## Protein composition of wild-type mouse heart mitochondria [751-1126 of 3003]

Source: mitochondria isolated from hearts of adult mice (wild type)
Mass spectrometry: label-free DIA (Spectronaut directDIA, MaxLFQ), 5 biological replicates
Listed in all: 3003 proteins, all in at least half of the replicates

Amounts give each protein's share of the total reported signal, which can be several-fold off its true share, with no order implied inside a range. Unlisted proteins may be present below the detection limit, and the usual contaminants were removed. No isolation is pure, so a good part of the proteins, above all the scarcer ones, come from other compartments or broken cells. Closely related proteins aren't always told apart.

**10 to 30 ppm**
RIKEN cDNA 2310061I04 gene (2310061I04Rik)
ATP-binding cassette sub-family D member 1 (Abcd1)
ATP-binding cassette sub-family D member 3 (Abcd3)
Angiotensin-converting enzyme (Ace)
Acyl-coenzyme A synthetase ACSM5, mitochondrial (Acsm5)
Acylphosphatase-1 (Acyp1)
Uncharacterized aarF domain-containing protein kinase 5 (Adck5)
ADP-ribosylhydrolase ARH3 (Adprs)
Adenylosuccinate synthetase isozyme 1 (Adss1)
Glycogen debranching enzyme (Agl)
1-acyl-sn-glycerol-3-phosphate acyltransferase gamma (Agpat3)
Aminoacyl tRNA synthase complex-interacting multifunctional protein 1 (Aimp1)
Aldo-keto reductase family 1 member A1 (Akr1a1)
5-aminolevulinate synthase, non-specific, mitochondrial (Alas1)
Protein angel homolog 2 (Angel2)
Ankyrin-1 (Ank1)
Annexin A3 (Anxa3)
AP-2 complex subunit mu (Ap2m1)
Apolipoprotein A-IV (Apoa4)
Apolipoprotein E (Apoe)
Rho GDP-dissociation inhibitor 1 (Arhgdia)
ADP-ribosylation factor-like protein 2 (Arl2)
Armadillo repeat-containing protein 1 (Armc1)
Actin-related protein 2/3 complex subunit 4 (Arpc4)
Acid ceramidase (Asah1)
Aspartyl/asparaginyl beta-hydroxylase (Asph)
Mitochondrial inner membrane protease ATP23 homolog (Atp23)
Apoptosis regulator BAX (Bax)
BolA-like protein 1 (Bola1)
Voltage-dependent calcium channel subunit alpha-2/delta-1 (Cacna2d1)
Calumenin (Calu)
F-actin-capping protein subunit beta (Capzb)
Caveolae-associated protein 2 (Cavin2)
Carbonyl reductase [NADPH] 1 (Cbr1)
T-complex protein 1 subunit beta (Cct2)
T-complex protein 1 subunit gamma (Cct3)
T-complex protein 1 subunit delta (Cct4)
T-complex protein 1 subunit eta (Cct7)
Leukocyte surface antigen CD47 (Cd47)
Protein CEBPZOS (Cebpzos)
Complement factor H-related 4 (Cfhr4)
Cofilin-2 (Cfl2)
Cytoskeleton-associated protein 4 (Ckap4)
UMP-CMP kinase (Cmpk1)
Cytochrome c oxidase assembly factor 3 homolog, mitochondrial (Coa3)
Collagen alpha-1(XV) chain (Col15a1)
Collagen alpha-2(IV) chain (Col4a2)
Collagen alpha-1(VI) chain (Col6a1)
Collagen alpha-2(VI) chain (Col6a2)
Catechol O-methyltransferase (Comt)
Ubiquinone biosynthesis protein COQ4 homolog, mitochondrial (Coq4)
Cytochrome c oxidase subunit 5A, mitochondrial (Cox5a)
Ceruloplasmin (Cp)
Mast cell carboxypeptidase A (Cpa3)
Cathepsin B (Ctsb)
Cathepsin Z (Ctsz)
Cytochrome b5 (Cyb5a)
D-2-hydroxyglutarate dehydrogenase, mitochondrial (D2hgdh)
Aspartate--tRNA ligase, cytoplasmic (Dars1)
Dehydrogenase/reductase SDR family member 7B (Dhrs7b)
ATP-dependent RNA helicase DHX30 (Dhx30)
Dystrophin (Dmd)
DnaJ homolog subfamily C member 30, mitochondrial (Dnajc30)
Dihydropyrimidinase-related protein 2 (Dpysl2)
Destrin (Dstn)
Cytoplasmic dynein 1 heavy chain 1 (Dync1h1)
Dysferlin (Dysf)
Elongation factor 1-alpha 1 (Eef1a1)
EH domain-containing protein 2 (Ehd2)
Eukaryotic translation initiation factor 2 subunit 1 (Eif2s1)
Eukaryotic initiation factor 4A-I (Eif4a1)
ELMO domain-containing protein 2 (Elmod2)
Mammalian ependymin-related protein 1 (Epdr1)
GTPase Era, mitochondrial (Eral1)
Nuclease EXOG, mitochondrial (Exog)
Protein FAM185A (Fam185a)
Fibrillin-1 (Fbn1)
Fibrinogen gamma chain (Fgg)
FAD synthase (Flad1)
Filamin-A (Flna)
Flotillin-1 (Flot1)
Flotillin-2 (Flot2)
Fibronectin (Fn1)
Fructosamine-3-kinase (Fn3k)
FAD-dependent oxidoreductase domain-containing protein 1 (Foxred1)
Frataxin, mitochondrial (Fxn)
2-amino-3-ketobutyrate coenzyme A ligase, mitochondrial (Gcat)
Rab GDP dissociation inhibitor alpha (Gdi1)
Rab GDP dissociation inhibitor beta (Gdi2)
Glutaredoxin-3 (Glrx3)
Guanine nucleotide-binding protein G(s) subunit alpha isoforms XLas (Gnas)
Glycerol-3-phosphate dehydrogenase [NAD(+)], cytoplasmic (Gpd1)
Alanine aminotransferase 2 (Gpt2)
Glutathione peroxidase 1 (Gpx1)
Glutathione S-transferase Mu 5 (Gstm5)
Glutathione S-transferase omega-1 (Gsto1)
5-taurinomethyluridine-[tRNA] synthase subunit GTPB3, mitochondrial (Gtpbp3)
Putative GTP-binding protein 6 (Gtpbp6)
Glycogen [starch] synthase, muscle (Gys1)
Hydroxyacylglutathione hydrolase, mitochondrial (Hagh)
Hemoglobin subunit alpha (Hba)
Haloacid dehalogenase-like hydrolase domain-containing protein 2 (Hdhd2)
Haloacid dehalogenase-like hydrolase domain-containing 5 (Hdhd5)
HIG1 domain family member 1A, mitochondrial (Higd1a)
Hydroxymethylglutaryl-CoA synthase, cytoplasmic (Hmgcs1)
Heterogeneous nuclear ribonucleoprotein D0 (Hnrnpd)
Haptoglobin (Hp)
Heat shock 70 kDa protein 4 (Hspa4)
Insulin-degrading enzyme (Ide)
Isocitrate dehydrogenase [NADP] cytoplasmic (Idh1)
Isopentenyl-diphosphate Delta-isomerase 1 (Idi1)
Interferon-inducible GTPase 1 (Iigp1)
Inositol polyphosphate-5-phosphatase A (Inpp5a)
Isochorismatase domain-containing protein 1 (Isoc1)
Isochorismatase domain-containing protein 2A (Isoc2a)
Integrin alpha-7 (Itga7)
Junction plakoglobin (Jup)
Kalirin (Kalrn)
Kelch-like protein 41 (Klhl41)
Laminin subunit beta-1 (Lamb1)
Laminin subunit beta-2 (Lamb2)
Glutathione S-transferase LANCL1 (Lancl1)
Probable D-lactate dehydrogenase, mitochondrial (Ldhd)
LETM1 domain-containing protein 1 (Letmd1)
Prelamin-A/C (Lmna)
Lipoprotein lipase (Lpl)
Lysophospholipase-like protein 1 (Lyplal1)
Amine oxidase [flavin-containing] A (Maoa)
Mitochondrial fission factor (Mff)
Mannose-6-phosphate isomerase (Mpi)
55 kDa erythrocyte membrane protein (Mpp1)
Macrophage mannose receptor 1 (Mrc1)
rRNA methyltransferase 2, mitochondrial (Mrm2)
Large ribosomal subunit protein uL14m (Mrpl14)
Large ribosomal subunit protein mL43 (Mrpl43)
Large ribosomal subunit protein mL44 (Mrpl44)
Large ribosomal subunit protein mL53 (Mrpl53)
Large ribosomal subunit protein mL62 (Mrpl58)
Small ribosomal subunit protein uS14m (Mrps14)
Small ribosomal subunit protein uS3m (Mrps24)
Magnesium transporter MRS2 homolog, mitochondrial (Mrs2)
Transcription termination factor 2, mitochondrial (Mterf2)
Transcription termination factor 4, mitochondrial (Mterf4)
Methionyl-tRNA formyltransferase, mitochondrial (Mtfmt)
Mitochondrial ribosome-associated GTPase 1 (Mtg1)
NADH-ubiquinone oxidoreductase chain 1 (Mtnd1)
Myosin-10 (Myh10)
Myosin-14 (Myh14)
Myosin-9 (Myh9)
Myosin light polypeptide 6 (Myl6)
Nascent polypeptide-associated complex subunit alpha, muscle-specific form (Naca)
Alpha-N-acetylgalactosaminidase (Naga)
Nicotinamide phosphoribosyltransferase (Nampt)
Alpha-soluble NSF attachment protein (Napa)
Neutral cholesterol ester hydrolase 1 (Nceh1)
Protein NDRG2 (Ndrg2)
NADH dehydrogenase [ubiquinone] 1 subunit C2 (Ndufc2)
Nexilin (Nexn)
Neugrin (Ngrn)
Protein NipSnap homolog 2 (Nipsnap2)
Neurolysin, mitochondrial (Nln)
Nucleoside diphosphate kinase A (Nme1)
Nitric oxide-associated protein 1 (Noa1)
Natriuretic peptides A (Nppa)
5'(3')-deoxyribonucleotidase, mitochondrial (Nt5m)
Iron-sulfur cluster transfer protein NUBPL (Nubpl)
Nucleoside diphosphate-linked moiety X motif 6 (Nudt6)
OCIA domain-containing protein 2 (Ociad2)
tRNA N6-adenosine threonylcarbamoyltransferase, mitochondrial (Osgepl1)
Proliferation-associated protein 2G4 (Pa2g4)
Protein kinase C and casein kinase II substrate protein 3 (Pacsin3)
2',5'-phosphodiesterase 12 (Pde12)
Protein disulfide-isomerase A6 (Pdia6)
PDZ and LIM domain protein 5 (Pdlim5)
[Pyruvate dehydrogenase [acetyl-transferring]]-phosphatase 1, mitochondrial (Pdp1)
[Pyruvate dehydrogenase [acetyl-transferring]]-phosphatase 2, mitochondrial (Pdp2)
Peroxisomal trans-2-enoyl-CoA reductase (Pecr)
Phosphoglycerate mutase 1 (Pgam1)
Phosphoglucomutase-like protein 5 (Pgm5)
CDP-diacylglycerol--glycerol-3-phosphate 3-phosphatidyltransferase, mitochondrial (Pgs1)
Phosphatidylserine decarboxylase proenzyme, mitochondrial (Pisd)
Plectin (Plec)
Pyridoxine-5'-phosphate oxidase (Pnpo)
DNA-directed RNA polymerase, mitochondrial (Polrmt)
Popeye domain-containing protein 1 (Popdc1)
Peptidyl-prolyl cis-trans isomerase A (Ppia)
Peptidyl-prolyl cis-trans isomerase B (Ppib)
Serine/threonine-protein phosphatase 2A 65 kDa regulatory subunit A alpha isoform (Ppp2r1a)
Proteasome subunit alpha type-1 (Psma1)
Proteasome subunit alpha type-6 (Psma6)
26S proteasome non-ATPase regulatory subunit 14 (Psmd14)
Pentatricopeptide repeat-containing protein 1, mitochondrial (Ptcd1)
Tyrosine-protein phosphatase non-receptor type 3 (Ptpn3)
Transcriptional activator protein Pur-alpha (Pura)
Pseudouridylate synthase 1 homolog (Pus1)
Peroxisomal membrane protein 2 (Pxmp2)
Ras-related protein Rab-12 (Rab12)
Ras-related protein Rab-21 (Rab21)
Ras-related protein Rab-35 (Rab35)
Ras-related protein Rab-5C (Rab5c)
GTP-binding nuclear protein Ran (Ran)
Oligoribonuclease, mitochondrial (Rexo2)
Ribose-5-phosphate isomerase (Rpia)
Large ribosomal subunit protein uL22 (Rpl17)
Large ribosomal subunit protein eL18 (Rpl18)
Large ribosomal subunit protein uL23 (Rpl23a)
Large ribosomal subunit protein uL15 (Rpl27a)
Large ribosomal subunit protein eL28 (Rpl28)
Large ribosomal subunit protein uL18 (Rpl5)
Large ribosomal subunit protein uL6 (Rpl9)
Large ribosomal subunit protein P2 (Rplp2)
Dolichyl-diphosphooligosaccharide--protein glycosyltransferase subunit 1 (Rpn1)
Small ribosomal subunit protein eS12 (Rps12)
Small ribosomal subunit protein uS8 (Rps15a)
Small ribosomal subunit protein uS9 (Rps16)
Small ribosomal subunit protein eS25 (Rps25)
Small ribosomal subunit protein eS7 (Rps7)
Small ribosomal subunit protein uS2 (Rpsa)
Pseudouridylate synthase RPUSD4, mitochondrial (Rpusd4)
Ras-related protein R-Ras2 (Rras2)
Protein adenylyltransferase SelO, mitochondrial (Selenoo)
Protein SERAC1 (Serac1)
Alpha-1-antitrypsin 1-1 (Serpina1a/Serpina1c)
Antithrombin-III (Serpinc1)
Sideroflexin-1 (Sfxn1)
Sideroflexin-4 (Sfxn4)
SH3 domain-binding glutamic acid-rich protein (Sh3bgr)
NAD-dependent protein deacetylase sirtuin-2 (Sirt2)
Solute carrier family 12 member 7 (Slc12a7)
Mitochondrial dicarboxylate carrier (Slc25a10)
Mitochondrial ornithine transporter 1 (Slc25a15)
Solute carrier family 25 member 16 (Slc25a16)
Mitochondrial thiamine pyrophosphate carrier (Slc25a19)
Solute carrier family 25 member 33 (Slc25a33)
Mitochondrial glutathione transporter SLC25A40 (Slc25a40)
Sodium/calcium exchanger 1 (Slc8a1)
Sarcospan (Sspn)
Hsc70-interacting protein (St13)
Stress-induced-phosphoprotein 1 (Stip1)
Stomatin (Stom)
Tafazzin (Tafazzin)
Transaldolase (Taldo1)
Very-long-chain enoyl-CoA reductase (Tecr)
Transcription elongation factor, mitochondrial (Tefm)
Transcription factor A, mitochondrial (Tfam)
Protein-glutamine gamma-glutamyltransferase 2 (Tgm2)
Threonine synthase-like 1 (Thnsl1)
Mitochondrial import inner membrane translocase subunit Tim8 A (Timm8a1)
Thymidine kinase 2, mitochondrial (Tk2)
Talin-1 (Tln1)
Transmembrane emp24 domain-containing protein 10 (Tmed10)
Transmembrane protein 69 (Tmem69)
Tropomodulin-1 (Tmod1)
Tensin-1 (Tns1)
TraB domain-containing protein (Trabd)
Trafficking kinesin-binding protein 1 (Trak1)
Triadin (Trdn)
Pseudouridylate synthase TRUB2, mitochondrial (Trub2)
Thiosulfate sulfurtransferase/rhodanese-like domain-containing protein 3 (Tstd3)
Transthyretin (Ttr)
Tubulin alpha-1B chain (Tuba1b/Tuba1c)
Beta-taxilin (Txlnb)
Ubiquitin-like modifier-activating enzyme 1 (Uba1)
Ubiquitin-conjugating enzyme E2 L3 (Ube2l3)
Putative mitochondrial transporter UCP3 (Ucp3)
Vesicle-associated membrane protein-associated protein A (Vapa)
Synaptic vesicle membrane protein VAT-1 homolog (Vat1)
WD repeat-containing protein 1 (Wdr1)
Xaa-Pro aminopeptidase 3 (Xpnpep3)
14-3-3 protein beta/alpha (Ywhab)

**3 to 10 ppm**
ATP-binding cassette sub-family E member 1 (Abce1)
Peroxisomal acyl-coenzyme A oxidase 3 (Acox3)
Low molecular weight phosphotyrosine protein phosphatase (Acp1)
Alpha-centractin (Actr1a)
Actin-related protein 2 (Actr2)
Alpha-adducin (Add1)
Adiponectin (Adipoq)
Alkyldihydroxyacetonephosphate synthase, peroxisomal (Agps)
Activator of 90 kDa heat shock protein ATPase homolog 1 (Ahsa1)
Aldehyde dehydrogenase family 3 member A2 (Aldh3a2)
4-trimethylaminobutyraldehyde dehydrogenase (Aldh9a1)
Annexin A11 (Anxa11)
ADP-ribosylation factor 6 (Arf6)
Actin-related protein 2/3 complex subunit 2 (Arpc2)
V-type proton ATPase subunit d 1 (Atp6v0d1)
BAG family molecular chaperone regulator 2 (Bag2)
BAG family molecular chaperone regulator 3 (Bag3)
Basal cell adhesion molecule (Bcam)
B-cell receptor-associated protein 31 (Bcap31)
Complement C4-B (C4b)
Cullin-associated NEDD8-dissociated protein 2 (Cand2)
Carbonyl reductase [NADPH] 2 (Cbr2)
T-complex protein 1 subunit zeta (Cct6a)
T-complex protein 1 subunit theta (Cct8)
Centrosomal protein of 170 kDa (Cep170)
Cytochrome c oxidase subunit 6A1, mitochondrial (Cox6a1)
Carboxypeptidase Q (Cpq)
Lysosomal protective protein (Ctsa)
Dolichyl-diphosphooligosaccharide--protein glycosyltransferase 48 kDa subunit (Ddost)
Probable ATP-dependent RNA helicase DDX28 (Ddx28)
Trans-1,2-dihydrobenzene-1,2-diol dehydrogenase (Dhdh)
DnaJ homolog subfamily C member 4 (Dnajc4)
Elongation factor 1-delta (Eef1d)
Zinc phosphodiesterase ELAC protein 2 (Elac2)
ER membrane protein complex subunit 6 (Emc6)
Bifunctional glutamate/proline--tRNA ligase (Eprs1)
Four and a half LIM domains protein 1 (Fhl1)
Four and a half LIM domains protein 2 (Fhl2)
Acyl-coenzyme A diphosphatase FITM2 (Fitm2)
Peptidyl-prolyl cis-trans isomerase FKBP2 (Fkbp2)
Glutaminase kidney isoform, mitochondrial (Gls)
Dihydroxyacetone phosphate acyltransferase (Gnpat)
Glypican-1 (Gpc1)
Alanine aminotransferase 1 (Gpt)
Glutathione S-transferase A4 (Gsta4)
GTP-binding protein 10 (Gtpbp10)
Beta-hexosaminidase subunit beta (Hexb)
Hydroxymethylglutaryl-CoA synthase, mitochondrial (Hmgcs2)
Inactive hydroxysteroid dehydrogenase-like protein 1 (Hsdl1)
Heat shock protein HSP 90-alpha (Hsp90aa1)
Immunoglobulin heavy constant mu (Ighm)
Indolethylamine N-methyltransferase (Inmt)
Integrin beta-1 (Itgb1)
Keratin, type I cytoskeletal 19 (Krt19)
LIM and senescent cell antigen-like-containing domain protein 1 (Lims1)
Molybdenum cofactor biosynthesis protein 1 (Mocs1)
Large ribosomal subunit protein mL51 (Mrpl51)
Small ribosomal subunit protein mS25 (Mrps25)
C-1-tetrahydrofolate synthase, cytoplasmic (Mthfd1)
Metaxin-1 (Mtx1)
Unconventional myosin-XVIIIa (Myo18a)
Unconventional myosin-Ic (Myo1c)
Myocardial zonula adherens protein (Myzap)
Nucleoside diphosphate kinase 3 (Nme3)
ADP-ribose pyrophosphatase, mitochondrial (Nudt9)
Polyadenylate-binding protein (Pabpc4)
Peptidyl-glycine alpha-amidating monooxygenase (Pam)
Programmed cell death 6-interacting protein (Pdcd6ip)
Protein disulfide-isomerase A4 (Pdia4)
Peroxisomal membrane protein 11B (Pex11b)
6-phosphogluconolactonase (Pgls)
Mitochondrial ribonuclease P catalytic subunit (Prorp)
Proteasome subunit beta type-5 (Psmb5)
26S proteasome regulatory subunit 6A (Psmc3)
26S proteasome regulatory subunit 8 (Psmc5)
26S proteasome non-ATPase regulatory subunit 13 (Psmd13)
26S proteasome non-ATPase regulatory subunit 2 (Psmd2)
26S proteasome non-ATPase regulatory subunit 7 (Psmd7)
Proteasome activator complex subunit 1 (Psme1)
Phosphatidylglycerophosphatase and protein-tyrosine phosphatase 1 (Ptpmt1)
Ras-related protein Rab-9A (Rab9a)
Arginine--tRNA ligase, cytoplasmic (Rars1)
Large ribosomal subunit protein uL1 (Rpl10a)
Large ribosomal subunit protein uL11 (Rpl12)
Small ribosomal subunit protein uS19 (Rps15)
Small ribosomal subunit protein uS5 (Rps2)
Ribosome-binding protein 1 (Rrbp1)
RNA-splicing ligase RtcB homolog (Rtcb)
Phosphatidylinositol-3-phosphatase SAC1 (Sacm1l)
Delta-sarcoglycan (Sgcd)
Striated muscle-specific serine/threonine-protein kinase (Speg)
Serine/arginine-rich splicing factor 7 (Srsf7)
Syntaxin-5 (Stx5)
Trans-2,3-enoyl-CoA reductase-like (Tecrl)
Dimethyladenosine transferase 1, mitochondrial (Tfb1m)
Transferrin receptor protein 1 (Tfrc)
Thioredoxin-related transmembrane protein 2 (Tmx2)
Tetratricopeptide repeat protein 38 (Ttc38)
Thioredoxin (Txn)
Thioredoxin, mitochondrial (Txn2)
NEDD8-conjugating enzyme Ubc12 (Ube2m)
Protein unc-45 homolog B (Unc45b)
Ubiquitin carboxyl-terminal hydrolase 14 (Usp14)
Ubiquitin carboxyl-terminal hydrolase 5 (Usp5)
Intermembrane lipid transfer protein VPS13A (Vps13a)
Vacuolar protein sorting 13D (Vps13d)